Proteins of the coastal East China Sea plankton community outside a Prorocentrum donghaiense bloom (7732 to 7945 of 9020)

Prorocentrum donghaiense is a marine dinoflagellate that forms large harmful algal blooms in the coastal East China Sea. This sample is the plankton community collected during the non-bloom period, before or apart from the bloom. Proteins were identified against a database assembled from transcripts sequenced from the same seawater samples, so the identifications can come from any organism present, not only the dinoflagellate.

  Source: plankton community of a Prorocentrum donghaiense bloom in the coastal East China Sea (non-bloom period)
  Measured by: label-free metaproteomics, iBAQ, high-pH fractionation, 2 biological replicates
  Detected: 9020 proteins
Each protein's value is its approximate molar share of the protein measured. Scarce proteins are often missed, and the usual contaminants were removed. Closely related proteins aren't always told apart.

1-72 73 288 mitochondrial ATP synthase F1 epsilon subunit-like protein 1 (Unigene124615_All) from Karlodinium veneficum: 1.8 ppm, seen in 1 of 2; 1-335 117 1121 glutamine synthetase (CL52203.Contig2_All) from Phytophthora infestans: 1.7 ppm, seen in 1 of 2; Unigene103111_All: 1.7 ppm, seen in 1 of 2; 1-248 12 755 PREDICTED: 40S ribosomal protein S2-3-like (Unigene114572_All) from Solanum tuberosum: 1.7 ppm, seen in 1 of 2; 1-646 34 1971 unnamed protein product (Unigene60852_All) from Blastocystis hominis: 1.7 ppm; 1-1041 103 3225 inorganic pyrophosphatase (CL63159.Contig1_All) from Emiliania huxleyi: 1.7 ppm; 1-513 52 1590 hypothetical protein SDRG_05006 (CL5499.Contig2_All) from Saprolegnia diclina: 1.7 ppm, seen in 1 of 2; 1-303 272 1180 hypothetical protein COCSUDRAFT_55703 (CL54103.Contig2_All) from Coccomyxa subellipsoidea: 1.7 ppm, seen in 1 of 2; 1-790 44 2413 hypothetical protein CHLREDRAFT_136100 (CL15123.Contig2_All) from Chlamydomonas reinhardtii: 1.7 ppm; 1-289 16 882 hypothetical protein THAOC_04650 (Unigene18908_All) from Thalassiosira oceanica: 1.7 ppm; 1-287 1110 1970 metalloendopeptidase, putative (CL44141.Contig2_All) from Ricinus communis: 1.7 ppm, seen in 1 of 2; 1-1359 48 4124 hypothetical protein SDRG_01787 (CL8101.Contig1_All) from Saprolegnia diclina: 1.7 ppm, seen in 1 of 2; 1-171 58 570 hypothetical protein SELMODRAFT_437623 (Unigene103076_All) from Selaginella moellendorffii: 1.7 ppm, seen in 1 of 2; 1-480 408 1847 hypothetical protein EMIHUDRAFT_51803, partial (CL34106.Contig2_All) from Emiliania huxleyi: 1.7 ppm; 1-788 1 2364 ABC cassette-containing protein (Unigene49176_All) from Thalassiosira pseudonana: 1.7 ppm; 1-346 40 1077 myosin-17-like (CL25826.Contig1_All): 1.7 ppm, seen in 1 of 2; 1-154 6 467 chloroplast light harvesting protein isoform 6 (Unigene12951_All) from Karlodinium veneficum: 1.7 ppm, seen in 1 of 2; 1-296 1 888 hypothetical protein THAOC_09231, partial (Unigene87563_All) from Thalassiosira oceanica: 1.7 ppm, seen in 1 of 2; 1-458 573 1946 hypothetical protein H257_15617 (CL4952.Contig4_All) from Aphanomyces astaci: 1.7 ppm; 1-505 246 1760 hypothetical protein AURANDRAFT_33807 (CL13079.Contig1_All) from Aureococcus anophagefferens: 1.7 ppm, seen in 1 of 2; 1-268 178 981 predicted protein (Unigene143058_All) from Phaeodactylum tricornutum: 1.7 ppm, seen in 1 of 2; 1-292 434 1309 hypothetical protein H632_c13p4 (Unigene157941_All) from Helicosporidium sp. ATCC 50920: 1.7 ppm, seen in 1 of 2; 1-154 56 517 predicted protein (Unigene71408_All) from Physcomitrella patens: 1.7 ppm, seen in 1 of 2; 1-370 83 1192 hypothetical protein COCSUDRAFT_52595 (CL63569.Contig4_All) from Coccomyxa subellipsoidea: 1.7 ppm; 1-464 166 1557 predicted protein (Unigene138504_All) from Ostreococcus lucimarinus: 1.7 ppm, seen in 1 of 2; 1-362 68 1153 predicted protein (Unigene65294_All) from Micromonas sp. RCC299: 1.7 ppm.
1-645 653 2587 hypothetical protein THAOC_16283 (Unigene160744_All) from Thalassiosira oceanica: 1.7 ppm; 1-507 78 1598 hypothetical protein GUITHDRAFT_64390, partial (CL54032.Contig2_All) from Guillardia theta: 1.7 ppm, seen in 1 of 2; 1-661 1 1983 similar to hedgehog protein (Unigene120379_All) from Cyanidioschyzon merolae: 1.7 ppm, seen in 1 of 2; 1-142 104 529 hypothetical protein AURANDRAFT_36419 (Unigene51736_All) from Aureococcus anophagefferens: 1.7 ppm, seen in 1 of 2; 1-289 127 993 hypothetical protein POPTR_0010s17170g (Unigene142931_All) from Populus trichocarpa: 1.7 ppm, seen in 1 of 2; 1-73 1 219 hypothetical protein, variant (Unigene97269_All) from Phytophthora parasitica: 1.7 ppm, seen in 1 of 2; Unigene143114_All: 1.7 ppm, seen in 1 of 2; 1-344 86 1117 hypothetical protein PPTG_08903 (CL61637.Contig2_All) from Phytophthora parasitica: 1.7 ppm, seen in 1 of 2; 1-382 119 1264 hypothetical protein THAOC_30383 (Unigene111447_All) from Thalassiosira oceanica: 1.7 ppm, seen in 1 of 2; 1-445 12 1346 predicted protein (Unigene440786_All) from Hordeum vulgare: 1.7 ppm; 1-307 28 948 PREDICTED: bifunctional epoxide hydrolase 2-like (Unigene23252_All) from Cucumis melo: 1.7 ppm, seen in 1 of 2; 1-172 1 516 hypothetical protein H257_03386 (Unigene342498_All) from Aphanomyces astaci: 1.7 ppm, seen in 1 of 2; 1-526 55 1632 PREDICTED: calcium-dependent protein kinase 20-like (Unigene3138_All) from Solanum lycopersicum: 1.7 ppm; 1-275 121 945 hypothetical protein GUITHDRAFT_73694 (Unigene6394_All) from Guillardia theta: 1.7 ppm, seen in 1 of 2; CL29195.Contig4_All: 1.7 ppm; 1-406 76 1293 hypothetical protein AURANDRAFT_28673 (Unigene84823_All) from Aureococcus anophagefferens: 1.7 ppm, seen in 1 of 2; 1-507 1108 2628 predicted protein, partial (Unigene118238_All) from Ostreococcus lucimarinus: 1.7 ppm; 1-240 47 766 hypothetical protein AURANDRAFT_72039 (CL10615.Contig1_All) from Aureococcus anophagefferens: 1.7 ppm, seen in 1 of 2; 1-378 277 1410 anion-transporting ATPase family protein (ISS) (Unigene123988_All) from Ostreococcus tauri: 1.7 ppm, seen in 1 of 2; 1-553 208 1866 atlastinlike protein putative (Unigene139539_All) from Albugo laibachii: 1.7 ppm; 1-300 113 1012 chloroplast ascorbate peroxidase (CL56243.Contig2_All) from Karlodinium veneficum: 1.7 ppm, seen in 1 of 2; 1-448 45 1388 26S proteasome regulatory subunit (Unigene6503_All) from Chlamydomonas reinhardtii: 1.7 ppm; 1-332 1106 2101 hypothetical protein AURANDRAFT_10378, partial (CL6878.Contig1_All) from Aureococcus anophagefferens: 1.7 ppm, seen in 1 of 2; 1-134 96 497 hypothetical protein EMIHUDRAFT_227563 (CL23463.Contig4_All) from Emiliania huxleyi: 1.7 ppm, seen in 1 of 2; 1-488 72 1535 hypothetical protein SELMODRAFT_231153 (CL54203.Contig1_All) from Selaginella moellendorffii: 1.7 ppm; 1-201 8 610 light-harvesting complex protein LHCC4 (CL37539.Contig1_All) from Rhodomonas sp. CCMP768: 1.7 ppm.
1-180 222 761 thylakoid lumenal protein (Unigene41915_All) from Ectocarpus siliculosus: 1.7 ppm, seen in 1 of 2; 1-551 102 1754 5&apos (CL23886.Contig2_All) from Phaeodactylum tricornutum: 1.7 ppm; 1-336 58 1065 white-brown-complex ABC transporter family (Partial) (Unigene123541_All) from Ectocarpus siliculosus: 1.7 ppm; 1-392 112 1287 hypothetical protein COCSUDRAFT_18283 (Unigene40097_All) from Coccomyxa subellipsoidea: 1.7 ppm, seen in 1 of 2; Unigene5252_All: 1.7 ppm, seen in 1 of 2; Unigene254370_All: 1.7 ppm, seen in 1 of 2; 1-313 82 1020 mitochondrial phosphate carrier-like protein 2 (CL10690.Contig2_All) from Karlodinium veneficum: 1.7 ppm; 1-914 3 2744 PREDICTED: ATP-dependent Clp protease ATP-binding subunit clpA homolog CD4A, chloroplastic-like (CL9478.Contig11_All) from Solanum tuberosum: 1.7 ppm; 1-314 56 997 L-ascorbate peroxidase (Unigene37232_All) from Ectocarpus siliculosus: 1.7 ppm, seen in 1 of 2; 1-240 337 1056 predicted protein (Unigene4170_All) from Thalassiosira pseudonana: 1.7 ppm; 1-240 42 761 hypothetical protein THAOC_16458 (Unigene423460_All) from Thalassiosira oceanica: 1.7 ppm; 1-556 42 1709 gamma-glutamyltranspeptidase (Unigene63350_All) from Coccomyxa subellipsoidea: 1.7 ppm; 1-634 99 2000 predicted protein (CL18992.Contig2_All) from Micromonas pusilla: 1.7 ppm; 1-225 70 744 predicted protein (Unigene484908_All) from Thalassiosira pseudonana: 1.7 ppm, seen in 1 of 2; Unigene11423_All: 1.7 ppm, seen in 1 of 2; CL68472.Contig24_All: 1.6 ppm, seen in 1 of 2; 1-213 140 778 hypothetical protein PPTG_04907 (Unigene143431_All) from Phytophthora parasitica: 1.6 ppm, seen in 1 of 2; 1-671 390 2402 hypothetical protein VOLCADRAFT_106506 (CL4152.Contig2_All) from Volvox carteri: 1.6 ppm; 1-382 97 1242 hypothetical protein EMIHUDRAFT_466318 (CL29049.Contig2_All) from Emiliania huxleyi: 1.6 ppm; 1-440 496 1815 conserved unknown protein (Unigene3724_All) from Ectocarpus siliculosus: 1.6 ppm; CL1698.Contig1_All: 1.6 ppm; 1-338 63 1076 minus strand radial spoke protein 7 (CL35335.Contig2_All) from Micromonas sp. RCC299: 1.6 ppm, seen in 1 of 2; 1-831 107 2599 hypothetical protein EMIHUDRAFT_426257 (CL39697.Contig3_All) from Emiliania huxleyi: 1.6 ppm; 1-99 61 357 60S ribosomal protein L24 (Unigene106932_All) from Karlodinium veneficum: 1.6 ppm, seen in 1 of 2; 1-134 54 455 ubiquitin ribosomal protein s27ae fusion protein (Unigene5587_All) from Nannochloropsis gaditana: 1.6 ppm; 1-195 24 608 hypothetical protein EMIHUDRAFT_422938 (Unigene68200_All) from Emiliania huxleyi: 1.6 ppm, seen in 1 of 2.
1-438 34 1347 hypothetical protein THAOC_16407 (CL38561.Contig1_All) from Thalassiosira oceanica: 1.6 ppm, seen in 1 of 2; 1-213 54 692 predicted protein (CL45229.Contig1_All) from Thalassiosira pseudonana: 1.6 ppm, seen in 1 of 2; 1-458 1 1374 predicted protein (Unigene553507_All) from Phaeodactylum tricornutum: 1.6 ppm; 1-345 2 1036 hypothetical protein EMIHUDRAFT_77985 (Unigene84932_All) from Emiliania huxleyi: 1.6 ppm, seen in 1 of 2; 1-442 267 1592 hypothetical protein MIMGU_mgv1a027044mg (Unigene39651_All) from Erythranthe guttata: 1.6 ppm; 1-476 123 1550 hypothetical protein SPRG_02197 (CL35186.Contig1_All) from Saprolegnia parasitica: 1.6 ppm; 1-559 340 2016 hypothetical protein COCSUDRAFT_61298 (CL5767.Contig4_All) from Coccomyxa subellipsoidea: 1.6 ppm, seen in 1 of 2; 1-292 8 883 membrane attack complex/perforin domain-containing protein (Unigene4062_All) from Emiliania huxleyi: 1.6 ppm, seen in 1 of 2; 1-1139 191 3607 AMP-dependent synthetase/ligase (CL55645.Contig2_All) from Ostreococcus tauri: 1.6 ppm; 1-251 5 757 polyprotein (Unigene39754_All) from Heterocapsa triquetra: 1.6 ppm, seen in 1 of 2; 1-428 13 1296 predicted protein (Unigene7215_All) from Micromonas pusilla: 1.6 ppm, seen in 1 of 2; 1-432 115 1410 PREDICTED: vacuolar protein sorting-associated protein 4B-like (CL12119.Contig3_All) from Phoenix dactylifera: 1.6 ppm, seen in 1 of 2; 1-151 82 534 hypothetical protein AURANDRAFT_38346 (CL8653.Contig1_All) from Aureococcus anophagefferens: 1.6 ppm, seen in 1 of 2; 1-261 195 977 Metacaspase (CL13918.Contig2_All) from Ectocarpus siliculosus: 1.6 ppm, seen in 1 of 2; 1-323 833 1801 hypothetical protein AURANDRAFT_3740, partial (CL6151.Contig8_All) from Aureococcus anophagefferens: 1.6 ppm; 1-564 2 1693 predicted protein (Unigene1001_All) from Ostreococcus lucimarinus: 1.6 ppm, seen in 1 of 2; Unigene120113_All: 1.6 ppm, seen in 1 of 2; 1-985 171 3125 p-type ATPase superfamily (CL7395.Contig4_All) from Micromonas pusilla: 1.6 ppm; 1-540 1 1620 putative PAS domain sensor hybrid histidine kinase (Unigene177091_All) from Emiliania huxleyi: 1.6 ppm, seen in 1 of 2; 1-770 30 2339 predicted protein (Unigene114610_All) from Thalassiosira pseudonana: 1.6 ppm; 1-307 524 1444 protein phosphatase 2C-like protein (CL39156.Contig2_All) from Medicago truncatula: 1.6 ppm, seen in 1 of 2; 1-262 105 890 unknown (CL16314.Contig1_All) from Heterocapsa triquetra: 1.6 ppm, seen in 1 of 2; 1-270 318 1127 hypothetical protein H257_17462 (Unigene81187_All) from Aphanomyces astaci: 1.6 ppm, seen in 1 of 2; 1-479 59 1495 hypothetical protein SDRG_12931 (Unigene23262_All) from Saprolegnia diclina: 1.6 ppm, seen in 1 of 2; 1-292 116 991 26S proteasome non-ATPase regulatory subunit, putative (CL41524.Contig1_All) from Phytophthora infestans: 1.6 ppm, seen in 1 of 2; 1-386 395 1552 predicted protein (Unigene65571_All) from Physcomitrella patens: 1.6 ppm, seen in 1 of 2.
1-581 96 1838 PREDICTED: pre-mRNA-processing factor 17-like isoform X1 (CL19761.Contig3_All) from Phoenix dactylifera: 1.6 ppm; 1-614 128 1969 unnamed protein product (Unigene22837_All) from Blastocystis hominis: 1.6 ppm, seen in 1 of 2; 1-276 14 841 predicted protein (Unigene445261_All) from Thalassiosira pseudonana: 1.6 ppm, seen in 1 of 2; 1-215 57 701 light-harvesting protein (Unigene156923_All) from Nannochloropsis gaditana: 1.6 ppm, seen in 1 of 2; 1-610 429 2258 mannosyl-oligosaccharide glucosidase isoform 1 (CL54209.Contig2_All) from Nannochloropsis gaditana: 1.6 ppm; 1-440 325 1644 CAMK/CDPK protein kinase (CL21181.Contig2_All) from Saprolegnia diclina: 1.6 ppm; Unigene378019_All from Brassica napus: 1.6 ppm; Unigene119908_All: 1.6 ppm, seen in 1 of 2; 1-779 69 2405 hypothetical protein GUITHDRAFT_160160 (Unigene106226_All) from Guillardia theta: 1.6 ppm; 1-459 70 1446 predicted protein (CL62565.Contig1_All) from Physcomitrella patens: 1.6 ppm; 1-529 46 1632 hypothetical protein EMIHUDRAFT_462793 (Unigene44958_All) from Emiliania huxleyi: 1.6 ppm, seen in 1 of 2; 1-403 329 1537 hypothetical protein GUITHDRAFT_166049 (CL49277.Contig2_All) from Guillardia theta: 1.6 ppm, seen in 1 of 2; 1-222 119 784 hypothetical protein ZEAMMB73_013052 (CL60226.Contig1_All) from Zea mays: 1.6 ppm, seen in 1 of 2; 1-260 139 918 predicted protein (Unigene178833_All) from Thalassiosira pseudonana: 1.6 ppm, seen in 1 of 2; 1-482 201 1646 light-harvesting protein, partial (Unigene89_All) from Symbiodinium sp. C3: 1.6 ppm; CL22914.Contig3_All: 1.6 ppm, seen in 1 of 2; CL10382.Contig2_All: 1.6 ppm, seen in 1 of 2; Unigene98056_All from Symbiodinium microadriaticum: 1.6 ppm, seen in 1 of 2; Unigene79922_All: 1.6 ppm, seen in 1 of 2; 1-272 167 982 hypothetical protein GUITHDRAFT_54562, partial (CL54630.Contig1_All) from Guillardia theta: 1.6 ppm, seen in 1 of 2; 1-330 3 992 elongation factor-1 alpha, partial (Unigene54332_All) from Ignatius tetrasporus: 1.6 ppm, seen in 1 of 2; 1-1168 193 3696 hypothetical protein EMIHUDRAFT_452377 (CL59438.Contig2_All) from Emiliania huxleyi: 1.6 ppm; 1-521 24 1586 alanine aminotransferase (CL10656.Contig4_All) from Emiliania huxleyi: 1.6 ppm, seen in 1 of 2; Unigene36724_All: 1.6 ppm, seen in 1 of 2; 1-351 1064 2116 hypothetical protein GUITHDRAFT_104517 (Unigene42908_All) from Guillardia theta: 1.6 ppm, seen in 1 of 2; 1-230 227 916 hypothetical protein (Unigene143316_All) from Vaucheria litorea: 1.6 ppm, seen in 1 of 2.
1-220 63 722 PREDICTED: bifunctional riboflavin kinase/FMN phosphatase (Unigene143451_All) from Cucumis melo: 1.6 ppm, seen in 1 of 2; 1-219 10 666 hypothetical protein OsJ_27155 (CL16105.Contig1_All) from Oryza sativa: 1.6 ppm, seen in 1 of 2; Unigene104738_All: 1.6 ppm, seen in 1 of 2; 1-406 135 1352 probable fumerate reductase (Unigene117075_All) from Heterocapsa triquetra: 1.6 ppm, seen in 1 of 2; 1-463 145 1533 hypothetical protein AURANDRAFT_71302 (Unigene24819_All) from Aureococcus anophagefferens: 1.6 ppm; 1-191 3 575 hypothetical protein GUITHDRAFT_108258 (Unigene2526_All) from Guillardia theta: 1.6 ppm, seen in 1 of 2; Unigene189741_All: 1.6 ppm, seen in 1 of 2; 1-381 93 1235 hypothetical protein GUITHDRAFT_102494 (Unigene101727_All) from Guillardia theta: 1.6 ppm, seen in 1 of 2; 1-294 93 974 hypothetical protein GUITHDRAFT_156638 (Unigene177196_All) from Guillardia theta: 1.6 ppm, seen in 1 of 2; 1-378 548 1681 PREDICTED: pumilio homolog 4-like (CL11746.Contig1_All) from Nelumbo nucifera: 1.6 ppm, seen in 1 of 2; 1-391 142 1314 hypothetical protein EMIHUDRAFT_114959 (Unigene161854_All) from Emiliania huxleyi: 1.6 ppm, seen in 1 of 2; 1-310 184 1113 hypothetical protein GUITHDRAFT_75808 (CL46088.Contig1_All) from Guillardia theta: 1.5 ppm, seen in 1 of 2; 1-320 5 964 WEB family protein At5g16730, chloroplastic (At5g16730) from Arabidopsis thaliana: 1.5 ppm, seen in 1 of 2; Unigene123318_All: 1.5 ppm; Unigene156965_All from Symbiodinium microadriaticum: 1.5 ppm; Unigene184484_All: 1.5 ppm; 1-711 141 2273 hypothetical protein GUITHDRAFT_117403 (Unigene119949_All) from Guillardia theta: 1.5 ppm, seen in 1 of 2; 1-505 106 1620 hypothetical protein EMIHUDRAFT_104256 (Unigene19574_All) from Emiliania huxleyi: 1.5 ppm, seen in 1 of 2; 1-262 3 788 hypothetical protein L916_16709 (Unigene122724_All) from Phytophthora parasitica: 1.5 ppm; 1-234 96 797 hypothetical protein M569_08927, partial (Unigene142429_All) from Genlisea aurea: 1.5 ppm, seen in 1 of 2; 1-777 2 2332 predicted protein (Unigene99685_All) from Micromonas pusilla: 1.5 ppm; 1-315 725 1669 chloroplast soluble peridinin-chlorophyll a-binding protein precursor (Unigene354_All) from Symbiodinium microadriaticum: 1.5 ppm, seen in 1 of 2; 1-251 197 949 hypothetical protein THAOC_31334 (CL135.Contig2_All) from Thalassiosira oceanica: 1.5 ppm; 1-408 33 1256 Putative ATP-dependent RNA helicase, Uap56 (Unigene157804_All) from Chondrus crispus: 1.5 ppm; 1-196 268 855 TKL protein kinase (Unigene123416_All) from Saprolegnia diclina: 1.5 ppm, seen in 1 of 2; 1-944 106 2937 hypothetical protein GUITHDRAFT_70428 (Unigene139527_All) from Guillardia theta: 1.5 ppm, seen in 1 of 2.
1-170 3 512 predicted protein (Unigene441418_All) from Phaeodactylum tricornutum: 1.5 ppm, seen in 1 of 2; 1-294 98 979 putative mitochondrial ADP/ATP translocase (CL30362.Contig2_All) from Pyrocystis lunula: 1.5 ppm, seen in 1 of 2; 1-414 143 1384 hypothetical protein COCSUDRAFT_68271 (Unigene22492_All) from Coccomyxa subellipsoidea: 1.5 ppm, seen in 1 of 2; CL54127.Contig1_All: 1.5 ppm; 1-155 40 504 predicted protein (Unigene279741_All) from Hordeum vulgare: 1.5 ppm, seen in 1 of 2; 1-1064 544 3735 hypothetical protein GUITHDRAFT_166739 (Unigene78043_All) from Guillardia theta: 1.5 ppm; 1-556 122 1789 iron hydrogenase (Unigene5044_All) from Coccomyxa subellipsoidea: 1.5 ppm, seen in 1 of 2; 1-452 102 1457 hypothetical protein SDRG_08435 (Unigene160326_All) from Saprolegnia diclina: 1.5 ppm; 1-361 210 1292 Cyclopropane-fatty-acyl-phospholipid synthase family (Unigene103498_All) from Chondrus crispus: 1.5 ppm, seen in 1 of 2; 1-432 134 1429 hypothetical protein AURANDRAFT_62107 (Unigene119859_All) from Aureococcus anophagefferens: 1.5 ppm; 1-141 22 444 Ribosomal protein S23, component of cytosolic 80S ribosome and 40S small subunit (CL67826.Contig5_All) from Ostreococcus lucimarinus: 1.5 ppm, seen in 1 of 2; 1-485 117 1571 hypothetical protein PHYSODRAFT_314261 (Unigene60727_All) from Phytophthora sojae: 1.5 ppm, seen in 1 of 2; 1-451 84 1436 Mrp-like protein (Unigene159149_All) from Medicago truncatula: 1.5 ppm; 1-533 84 1682 PREDICTED: 4-coumarate--CoA ligase 2-like (CL41444.Contig2_All) from Musa acuminata: 1.5 ppm; 1-372 41 1156 conserved unknown protein (Unigene107228_All) from Ectocarpus siliculosus: 1.5 ppm; 1-417 98 1348 putative ribulose-1,5-bisphosphate carboxylase/oxygenase small subunit N-methyltransferase I (Unigene178243_All) from Ectocarpus siliculosus: 1.5 ppm, seen in 1 of 2; 1-211 8 640 PREDICTED: V-type proton ATPase subunit E2-like isoform X1 (CL51314.Contig1_All) from Glycine max: 1.5 ppm, seen in 1 of 2; 1-203 136 744 hypothetical protein THAOC_09758, partial (Unigene272011_All) from Thalassiosira oceanica: 1.5 ppm, seen in 1 of 2; 1-382 3 1148 glucan phosphorylase (Unigene135813_All) from Guillardia theta: 1.5 ppm, seen in 1 of 2; 1-162 1 486 hypothetical protein SELMODRAFT_412874 (Unigene9313_All) from Selaginella moellendorffii: 1.5 ppm, seen in 1 of 2; 1-1189 118 3684 DNA topoisomerase 2 (TOP2) from Arabidopsis thaliana: 1.5 ppm; Unigene117740_All: 1.5 ppm, seen in 1 of 2; 1-255 33 797 20S core proteasome subunit alpha 6 (CL17599.Contig2_All) from Chondrus crispus: 1.5 ppm, seen in 1 of 2; 1-366 4 1101 predicted protein (CL8437.Contig2_All) from Physcomitrella patens: 1.5 ppm, seen in 1 of 2; 1-670 2 2011 atp-citrate synthase (CL1218.Contig13_All) from Nannochloropsis gaditana: 1.5 ppm, seen in 1 of 2; 1-215 381 1025 putative beta-1,3-galactosyltransferase 20 (Unigene140212_All) from Morus notabilis: 1.5 ppm, seen in 1 of 2.
1-263 1022 1810 unnamed protein product (CL49201.Contig2_All) from Chondrus crispus: 1.5 ppm, seen in 1 of 2; 1-257 190 960 phosphoglycerate mutase (CL40963.Contig3_All) from Thalassiosira pseudonana: 1.5 ppm, seen in 1 of 2; 1-242 34 759 RS6, ribosomal protein 6 (Unigene106576_All) from Thalassiosira pseudonana: 1.5 ppm, seen in 1 of 2; 1-529 150 1736 hypothetical protein EMIHUDRAFT_210706 (CL23668.Contig3_All) from Emiliania huxleyi: 1.5 ppm, seen in 1 of 2; 1-247 63 803 predicted protein (Unigene430711_All) from Thalassiosira pseudonana: 1.5 ppm, seen in 1 of 2; 1-333 42 1040 dTDP-glucose 4,6-dehydratase (Unigene167231_All) from Emiliania huxleyi: 1.5 ppm; 1-225 204 878 hypothetical protein H632_c3186p0 (Unigene121127_All) from Helicosporidium sp. ATCC 50920: 1.5 ppm, seen in 1 of 2; 1-213 151 789 hypothetical protein COCSUDRAFT_67839 (Unigene162631_All) from Coccomyxa subellipsoidea: 1.5 ppm, seen in 1 of 2; 1-443 88 1416 polyprotein (CL10173.Contig6_All) from Heterocapsa triquetra: 1.5 ppm, seen in 1 of 2; 1-439 17 1333 Uncharacterized aarF domain-containing protein kinase At1g71810, chloroplastic (At1g71810) from Arabidopsis thaliana: 1.5 ppm, seen in 1 of 2; 1-279 239 1075 putative enoyl-CoA hydratase/isomerase (Unigene80676_All) from Emiliania huxleyi: 1.5 ppm; 1-466 36 1433 predicted protein (CL39268.Contig3_All) from Phaeodactylum tricornutum: 1.5 ppm, seen in 1 of 2; 1-328 202 1185 predicted protein (Unigene121162_All) from Chlamydomonas reinhardtii: 1.5 ppm; CL59469.Contig2_All_1: 1.5 ppm; 1-175 46 570 predicted protein (CL45168.Contig1_All) from Hordeum vulgare: 1.5 ppm, seen in 1 of 2; 1-668 50 2053 hypothetical protein (CL26517.Contig1_All): 1.5 ppm; 1-327 113 1093 hypothetical protein THAPSDRAFT_39539 (Unigene65619_All) from Thalassiosira pseudonana: 1.5 ppm, seen in 1 of 2; 1-1624 62 4933 2-succinyl-6-hydroxy- -cyclohexadiene-1-carboxylate synthase (Unigene156941_All) from Nannochloropsis gaditana: 1.5 ppm; 1-344 116 1147 hypothetical protein EMIHUDRAFT_428706 (CL16218.Contig2_All) from Emiliania huxleyi: 1.5 ppm; 1-593 15 1793 hypothetical protein VOLCADRAFT_62777 (CL5054.Contig1_All) from Volvox carteri: 1.5 ppm; Unigene13278_All: 1.5 ppm, seen in 1 of 2; 1-210 831 1460 galactosyltransferase-like protein (CL12006.Contig8_All) from Selaginella moellendorffii: 1.5 ppm, seen in 1 of 2; 1-501 3 1505 hypothetical protein H257_06446 (Unigene79912_All) from Aphanomyces astaci: 1.5 ppm; CL68910.Contig2_All: 1.5 ppm, seen in 1 of 2; Unigene85329_All: 1.5 ppm; 1-290 55 924 mitochondrial succinate dehydrogenase iron-sulphur subunit-like protein 2 (CL1125.Contig9_All) from Karlodinium veneficum: 1.5 ppm.
1-297 82 972 predicted protein (Unigene49337_All) from Micromonas sp. RCC299: 1.4 ppm, seen in 1 of 2; 1-284 10 861 probable mitochondrial processing peptidase alpha subunit (CL4781.Contig2_All) from Cyanidioschyzon merolae: 1.4 ppm; 1-374 48 1169 hypothetical protein THAOC_32776 (CL50118.Contig1_All) from Thalassiosira oceanica: 1.4 ppm, seen in 1 of 2; 1-230 75 764 Kinesin like-protein (Unigene12160_All) from Ectocarpus siliculosus: 1.4 ppm, seen in 1 of 2; 1-205 31 645 conserved unknown protein (Unigene33197_All) from Ectocarpus siliculosus: 1.4 ppm, seen in 1 of 2; 1-171 66 578 ribosomal protein L18 (Unigene180375_All) from Karlodinium veneficum: 1.4 ppm, seen in 1 of 2.